== DHRS11 (Dehydrogenase/reductase SDR family member 11), Gallus gallus ==

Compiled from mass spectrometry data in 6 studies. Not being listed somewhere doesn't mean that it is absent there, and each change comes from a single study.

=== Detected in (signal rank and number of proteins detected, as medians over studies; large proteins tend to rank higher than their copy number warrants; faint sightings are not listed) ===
midbrain; rank 2100 of 5800 (1 study)
DT40 cells; rank 2700 of 5100 (2 studies, 2000 to 3400)
brain; rank 3000 of 6300 (1 study)
chondrogenic micromass culture; rank 3400 of 5900 (1 study)

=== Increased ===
chondrogenic micromass cultures from chicken embryonic limb bud chondroprogenitor cells | day 15 vs day 1 of chondrogenic culture | 1.5-fold (n=3)

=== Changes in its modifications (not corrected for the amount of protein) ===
S192 phosphorylation (Q71R50): chicken embryos (blastoderm) | 4 h incubation at 37.8 °C vs diapause | 1.5-fold higher (n=3)